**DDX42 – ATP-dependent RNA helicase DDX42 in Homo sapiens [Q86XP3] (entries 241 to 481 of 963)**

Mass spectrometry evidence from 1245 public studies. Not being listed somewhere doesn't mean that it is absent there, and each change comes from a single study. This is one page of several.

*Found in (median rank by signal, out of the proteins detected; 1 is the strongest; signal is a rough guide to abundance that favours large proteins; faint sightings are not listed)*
- ventricular zone: no. 710 of 2600 (1 study)
- Ewing sarcoma xenograft tumors (Homo sapiens with Mus musculus): no. 1100 of 5600 (1 study)
- kidney tubulointerstitium: no. 1200 of 6800 (1 study)
- 451Lu cells: no. 890 of 4000 (1 study)
- ML-2 cells: no. 1100 of 5800 (1 study)
- naive T cells: no. 1000 of 5400 (1 study)
- luminal progenitor cells: no. 1100 of 5800 (1 study)
- prostate cancer cells: no. 1300 of 8400 (2 studies)
- cancer-associated fibroblasts: no. 1200 of 6700 (2 studies, 870 to 1400)
- urothelial tumoroids: no. 880 of 3800 (1 study)
- OCI-AML5 cells: no. 1100 of 5900 (1 study)
- MOLT-16 cells: no. 830 of 3400 (1 study)
- placenta barrier model: no. 1200 of 7000 (1 study)
- SK-MEL-28 cells: no. 1200 of 7000 (2 studies, 880 to 1500)
- NCI-H929 cells: no. 1300 of 8500 (1 study)
- P12-ICHIKAWA cells: no. 840 of 3300 (1 study)
- Jurkat cells: no. 1100 of 5900 (18 studies, middle half 930 to 1300)
- bladder cancer cell lines: no. 1000 of 4900 (1 study)
- Caki-2 cells: no. 830 of 3300 (1 study)
- MDA-MB-231-LM2 cells: no. 1100 of 5600 (1 study)
- WM-266-4 cells: no. 720 of 2500 (1 study)
- CD8+ CAR-T cells: no. 1200 of 6400 (1 study)
- HEK293T cells: no. 1100 of 5300 (45 studies, middle half 800 to 1400)
- MM6 cells: no. 1100 of 5900 (1 study)
- kidney tubules: no. 1000 of 5000 (1 study)
- dermal microvascular endothelial cells: no. 1200 of 6700 (2 studies, 800 to 1600)
- SCC-25 cells: no. 840 of 3300 (1 study)
- ES-2 cells: no. 1000 of 4800 (1 study)
- liver endothelial cells: no. 1400 of 8400 (1 study)
- ovarian tumor: no. 1300 of 7300 (3 studies, 1300 to 1500)
- HaCaT cells (Homo sapiens with Human alphaherpesvirus 1): no. 1100 of 5800 (1 study)
- A375 cells: no. 1100 of 5900 (14 studies, middle half 800 to 1200)
- Mono-Mac-6 cells: no. 1100 of 6000 (1 study)
- SK-N-SH cells: no. 850 of 3300 (1 study)
- liver sinusoidal endothelial cells: no. 1200 of 6800 (1 study)
- ERα-CALUX cells: no. 1000 of 4700 (1 study)
- Huh7 cells: no. 1300 of 7200 (11 studies, middle half 920 to 1600)
- HEL92.1.7 cells: no. 1100 of 5800 (1 study)
- LM3 cells: no. 1100 of 5300 (1 study)
- B-ALL cells: no. 640 of 1800 (1 study)
- LUHMES cells: no. 1000 of 4700 (2 studies, 960 to 1100)
- HaCaT cells: no. 1100 of 5800 (5 studies, 1000 to 1500)
- ovarian carcinoma: no. 1000 of 4400 (1 study)
- iPSC-derived podocytes: no. 880 of 3400 (1 study)
- iPSC-derived cardiomyocyte differentiation culture: no. 1000 of 4400 (1 study)
- fibroblasts: no. 1100 of 5700 (6 studies, 780 to 1500)
- H4 cells: no. 1100 of 5100 (1 study)
- RD cells: no. 1300 of 7700 (2 studies, 1100 to 1600)
- mesenchymal stem cells: no. 1200 of 6300 (3 studies, 570 to 1800)
- THP-1 cells: no. 1000 of 4400 (20 studies, middle half 750 to 1300)
- hTERT-BJ-5ta fibroblasts: no. 730 of 2300 (1 study)
- LS1034 cells: no. 1400 of 7900 (1 study)
- MDA-MB-231 cells: no. 1000 of 4700 (34 studies, middle half 900 to 1200)
- cholangiocytes: no. 1300 of 7500 (1 study)
- SUP-T1 cells: no. 800 of 2700 (2 studies, 680 to 910)
- Ramos cells: no. 1000 of 4500 (5 studies, 990 to 2600)
- MRC-5 cells: no. 1100 of 4700 (2 studies, 840 to 1300)
- dentate gyrus: no. 1100 of 4900 (1 study)
- bone marrow mesenchymal stem cells: no. 1200 of 5500 (2 studies, 690 to 1600)
- K562 cells: no. 1200 of 5900 (23 studies, middle half 810 to 1500)
- T24 cells: no. 1000 of 4400 (4 studies, 720 to 1200)
- leukemic stem/progenitor cells: no. 1400 of 7800 (1 study)
- astrocytes (Homo sapiens with Severe acute respiratory syndrome coronavirus 2): no. 1200 of 5600 (1 study)
- HUVEC: no. 1300 of 6500 (5 studies, 1100 to 1700)
- T cells: no. 980 of 3900 (6 studies, 600 to 1600)
- NCH82 cells: no. 800 of 2600 (1 study)
- HFFF-TERT fibroblasts (Homo sapiens with Human betaherpesvirus 5): no. 1300 of 7000 (2 studies, 1100 to 1500)
- KARPAS-45 cells: no. 910 of 3400 (1 study)
- MO3.13 cells: no. 680 of 1800 (4 studies, 550 to 860)
- brain microvascular endothelial cells: no. 1100 of 4900 (5 studies, 820 to 1200)
- SK-N-SH cells (Homo sapiens with Japanese encephalitis virus): no. 890 of 3200 (1 study)
- U937 cells: no. 1200 of 5400 (6 studies, 750 to 1900)
- blood outgrowth endothelial cells: no. 1400 of 8300 (1 study)
- Ewing sarcoma cells: no. 1400 of 7300 (1 study)
- PL-21 cells: no. 1200 of 5700 (1 study)
- MNT-1 cells: no. 1200 of 5800 (2 studies, 1100 to 1300)
- pericytes: no. 1300 of 6500 (1 study)
- UPMM2 cells: no. 870 of 3000 (1 study)
- U2OS cells: no. 1100 of 4800 (20 studies, middle half 780 to 1300)
- NB4 cells: no. 1100 of 4900 (2 studies, 1000 to 1200)
- SW480 and SW620 cells: no. 970 of 3700 (1 study)
- OPM-2 cells: no. 1400 of 8100 (1 study)
- hCMEC/D3 cells: no. 1200 of 5500 (2 studies, 1100 to 1300)
- bone marrow stromal stem cells: no. 980 of 3700 (1 study)
- iPSC-derived astrocytes (Homo sapiens with JC polyomavirus): no. 1400 of 7600 (1 study)
- RPTEC/TERT1 cells: no. 930 of 3300 (2 studies, 820 to 1000)
- endothelial colony forming cells: no. 1500 of 8300 (1 study)
- MM.1S cells: no. 1200 of 5600 (8 studies, middle half 1100 to 1400)
- glioma stem cells: no. 1400 of 7000 (3 studies, 1300 to 1800)
- THP-1 cells (Homo sapiens with Semliki Forest virus): no. 1100 of 4900 (1 study)
- ARPE-19 cells: no. 1300 of 6600 (2 studies, 870 to 1800)
- synovial membrane: no. 1400 of 7000 (1 study)
- BT-474 cells: no. 1200 of 5800 (4 studies, 880 to 1400)
- AC16 cells: no. 1300 of 6500 (2 studies, 1200 to 1400)
- Burkitt lymphoma tumor: no. 1100 of 4900 (1 study)
- UPMM3 cells: no. 940 of 3200 (1 study)
- A549-ACE2 cells (Homo sapiens with Severe acute respiratory syndrome-related coronavirus): no. 1300 of 5700 (1 study)
- HFFF-TERT fibroblasts: no. 1400 of 6900 (2 studies)
- colon organoids: no. 960 of 3300 (3 studies, 960 to 1400)
- colon cancer cells: no. 1300 of 6100 (1 study)
- NUGC cells: no. 790 of 2200 (1 study)
- SK-N-SH cells (Homo sapiens with West Nile virus): no. 950 of 3200 (1 study)
- umbilical vein endothelial cells: no. 1200 of 5400 (5 studies, 880 to 2100)
- neuroepithelial stem cells: no. 950 of 3200 (1 study)
- HFFF-TERT fibroblasts (Homo sapiens with Vaccinia virus): no. 1400 of 6900 (2 studies)
- differentiated neurons: no. 950 of 3200 (1 study)
- urothelial cells: no. 1500 of 7500 (1 study)
- diffuse intrinsic pontine glioma cells: no. 860 of 2600 (1 study)
- DU145 cells: no. 1300 of 6200 (2 studies, 940 to 1700)
- A375R cells: no. 1300 of 5600 (1 study)
- BeWo b30 cells: no. 1100 of 4000 (1 study)
- CHLA-266 cells: no. 890 of 2700 (1 study)
- pancreatic tumor: no. 1500 of 8200 (2 studies, 490 to 2600)
- SK-MEL-147 cells: no. 1500 of 8000 (1 study)
- H460 cells: no. 1200 of 4800 (2 studies, 1100 to 1300)
- dermal lymphatic endothelial cells: no. 1200 of 4600 (1 study)
- HBEC3-KT cells: no. 1200 of 4600 (1 study)
- H1792 cells: no. 930 of 2900 (1 study)
- MFM223 and MDA-MB-231 cells: no. 1400 of 6900 (1 study)
- iPSC-derived microglia: no. 1400 of 6700 (2 studies, 1300 to 1600)
- dental pulp stem cells: no. 1100 of 4400 (1 study)
- SK-OV-3 cells: no. 1100 of 4400 (4 studies, 800 to 1300)
- MRC-5 cells (Homo sapiens with Simian adenovirus Y25 with Severe acute respiratory syndrome coronavirus 2): no. 1300 of 5900 (1 study)
- EGI-1 cells: no. 1300 of 5800 (1 study)
- esophagus: no. 1300 of 5800 (3 studies, 1100 to 2400)
- urothelial cells (Homo sapiens with BK polyomavirus): no. 1500 of 7500 (1 study)
- ACH-3P cells: no. 880 of 2600 (1 study)
- podocytes: no. 900 of 2700 (2 studies, 840 to 950)
- aortic smooth muscle cells: no. 1300 of 5300 (1 study)
- A431 cells: no. 1600 of 7900 (3 studies, 610 to 1800)
- bone marrow plasma cells: no. 1200 of 4900 (2 studies, 1000 to 1400)
- KM12C cells: no. 1400 of 6800 (1 study)
- cortical plate: no. 890 of 2600 (1 study)
- WM239A cells: no. 1500 of 7200 (1 study)
- pluripotent stem cell-derived neurons: no. 1100 of 4100 (1 study)
- conventional CD4+ T cells: no. 960 of 3000 (1 study)
- 293T cells: no. 1300 of 5400 (2 studies, 1100 to 1500)
- Ishikawa cells: no. 1300 of 5400 (2 studies, 1100 to 1500)
- transplanted colon organoids: no. 1200 of 4700 (1 study)
- cerebral organoids: no. 1300 of 5400 (9 studies, middle half 1200 to 1900)
- iPSC-derived endothelial cells: no. 1500 of 6700 (1 study)
- iPSC-derived astrocytes: no. 1500 of 6800 (4 studies, 870 to 2100)
- HSC-6 cells: no. 1000 of 3200 (1 study)
- UPMD2 cells: no. 1000 of 3200 (1 study)
- 2102Ep cells: no. 1000 of 3200 (1 study)
- NCI-H292 cells: no. 1400 of 6000 (1 study)
- PL45 cells: no. 900 of 2500 (1 study)
- lung adenocarcinoma cells: no. 1500 of 7100 (2 studies)
- MOLM-13 cells: no. 1300 of 4800 (4 studies, 1000 to 1800)
- DKFZ-BT40 cells: no. 1400 of 5600 (1 study)
- THP-1 macrophages: no. 1300 of 4800 (8 studies, middle half 1000 to 1500)
- chronic lymphocytic leukemia cells: no. 1100 of 3800 (3 studies, 790 to 1300)
- GAMG cells: no. 1500 of 7000 (2 studies, 1200 to 1800)
- urothelial tumor cells: no. 1100 of 3700 (1 study)
- RPMI-8226 cells: no. 1300 of 4900 (3 studies, 1100 to 1800)
- renal proximal tubular epithelial cells (Homo sapiens with BK polyomavirus): no. 1600 of 7500 (1 study)
- CD8+ T cells: no. 960 of 2800 (2 studies, 920 to 1000)
- pancreatic tumor epithelium: no. 1000 of 3200 (1 study)
- pancreatic duct-like organoids: no. 1300 of 5200 (2 studies, 1000 to 1600)
- renal proximal tubular epithelial cells: no. 1600 of 7500 (1 study)
- bronchial epithelial cells (Homo sapiens with Severe acute respiratory syndrome coronavirus 2): no. 1300 of 5400 (1 study)
- trophectoderm stem cells: no. 1000 of 3000 (1 study)
- MDA-MB-468 cells: no. 1400 of 5600 (5 studies, 560 to 1800)
- LS174T cells: no. 1300 of 4700 (2 studies, 1000 to 1500)
- aortic endothelial cells: no. 1400 of 6100 (2 studies, 1100 to 1700)
- HFF-1 cells (Homo sapiens with Human betaherpesvirus 5): no. 1300 of 5100 (1 study)
- iPSC-derived cardiomyocytes: no. 1300 of 4600 (8 studies, middle half 900 to 1700)
- pancreas: no. 1400 of 5400 (4 studies, 640 to 1400)
- Panc-1 cells: no. 1400 of 5900 (7 studies, 1200 to 1900)
- SEM cells: no. 1700 of 8100 (1 study)
- H1299 cells: no. 1600 of 7300 (3 studies, 1300 to 2200)
- bronchial epithelial cells (Homo sapiens with Severe acute respiratory syndrome-related coronavirus): no. 1400 of 5400 (1 study)
- HPAF-II cells: no. 1200 of 3800 (2 studies, 1000 to 1300)
- pericytes (Homo sapiens with Human immunodeficiency virus 1 with Severe acute respiratory syndrome coronavirus 2): no. 1500 of 6500 (1 study)
- neurons: no. 1400 of 5800 (1 study)
- LPS141 cells: no. 1500 of 6600 (1 study)
- H441 cells: no. 1600 of 7600 (3 studies, 1400 to 1600)
- differentiated neural progenitor cells: no. 1400 of 5900 (1 study)
- regulatory T cells: no. 1000 of 3100 (1 study)
- A431/CCKBR cells: no. 1100 of 3500 (1 study)
- 22Rv1 cells: no. 1300 of 5100 (9 studies, middle half 960 to 1700)
- HL-60 cells: no. 1300 of 4600 (6 studies, 360 to 2000)
- pericytes (Homo sapiens with Severe acute respiratory syndrome coronavirus 2): no. 1500 of 6500 (1 study)
- Caki-1 cells: no. 1000 of 2800 (2 studies, 560 to 1400)
- JSQ-3 cells: no. 1100 of 3300 (1 study)
- NCI-H1650 cells: no. 1100 of 3300 (1 study)
- midbrain organoids: no. 1300 of 4400 (2 studies, 1100 to 1400)
- PC-3 cells: no. 1400 of 5800 (10 studies, middle half 1100 to 1800)
- 143B cells: no. 1300 of 4500 (1 study)
- breast tumor: no. 1300 of 4400 (6 studies, 1000 to 1600)
- OV231 cells: no. 1600 of 7200 (1 study)
- MEG-01 cells: no. 1600 of 7300 (2 studies, 1200 to 2100)
- SUIT-2 cells: no. 910 of 2300 (2 studies, 770 to 1100)
- CD3+ T cells: no. 1100 of 3100 (1 study)
- brainstem organoids: no. 1000 of 3000 (1 study)
- AGS cells: no. 1400 of 5300 (3 studies, 1000 to 1700)
- cortical organoids: no. 1300 of 4900 (4 studies, 710 to 1500)
- HFFF2 cells: no. 1600 of 6700 (1 study)
- breast cell lines: no. 930 of 2300 (1 study)
- CaOV3 cells: no. 1400 of 5000 (1 study)
- B cells: no. 1300 of 4900 (2 studies, 1200 to 1500)
- WPMY-1 cells: no. 1100 of 3100 (1 study)
- double-positive cells: no. 1500 of 5800 (1 study)
- NCI-H838 cells: no. 1100 of 3100 (1 study)
- iPSC-derived cardiac cells: no. 1600 of 6800 (1 study)
- RT-112 cells: no. 990 of 2600 (2 studies, 360 to 1600)
- RCC4 cells: no. 1600 of 6300 (1 study)
- AsPC-1 cells: no. 1200 of 4000 (3 studies, 1100 to 1300)
- coronary artery endothelial cells: no. 1400 of 4700 (3 studies, 980 to 1600)
- HEK293T cells (Homo sapiens with Severe acute respiratory syndrome coronavirus 2): no. 1400 of 5200 (1 study)
- HFF-1 cells: no. 1400 of 4700 (4 studies, 1200 to 1900)
- Purkinje cells: no. 1100 of 3400 (1 study)
- SK-MEL-2 cells: no. 1600 of 6600 (1 study)
- Calu-3 cells: no. 1700 of 7400 (2 studies, 1200 to 2200)
- exocrine pancreas: no. 1500 of 5800 (2 studies, 1200 to 1800)
- EBC-1 cells: no. 1700 of 7100 (1 study)
- BLM cells: no. 1700 of 7700 (1 study)
- proximal tubular epithelial cells: no. 1600 of 6400 (1 study)
- head and neck squamous cell carcinoma tumor: no. 1900 of 9200 (1 study)
- low-density neutrophils: no. 1100 of 3200 (1 study)
- LX-2 cells: no. 1700 of 7300 (2 studies, 1500 to 1900)
- pancreatic cancer cell lines: no. 1200 of 3500 (1 study)
- KURAMOCHI cells: no. 1400 of 5100 (1 study)
- telencephalic organoids: no. 1600 of 5900 (1 study)
- HEL cells: no. 1500 of 5500 (1 study)
- OVSAHO cells: no. 1400 of 5000 (1 study)
- neural stem cell spheroids: no. 1000 of 2600 (1 study)
- HEK293T cells (Homo sapiens with Human immunodeficiency virus 1): no. 600 of 880 (1 study)
- KM12SM cells: no. 1700 of 6700 (1 study)
- astrocytes: no. 1300 of 4000 (3 studies, 1200 to 1500)
- NCI-H1975 cells: no. 1500 of 5500 (2 studies, 1100 to 1900)
- HK-2 cells: no. 1400 of 4600 (2 studies, 1300 to 1500)
- T47D cells: no. 1400 of 4800 (7 studies, 710 to 1700)
- C-33 A cells: no. 750 of 1400 (1 study)
- MCF10A cells: no. 1400 of 4500 (10 studies, middle half 1200 to 1600)
- Calu-3 cells (Homo sapiens with Severe acute respiratory syndrome coronavirus 2): no. 1800 of 7400 (4 studies, 1200 to 2600)
- endothelial cells: no. 1400 of 4300 (1 study)
- iPSC-derived cortical neurons: no. 1500 of 5500 (2 studies, 1100 to 2000)
- prostate cancer organoids: no. 1700 of 7100 (1 study)
- HFFF2 cells (Homo sapiens with Human betaherpesvirus 5): no. 1700 of 6800 (1 study)
- kidney organoids: no. 1300 of 3800 (2 studies, 1200 to 1400)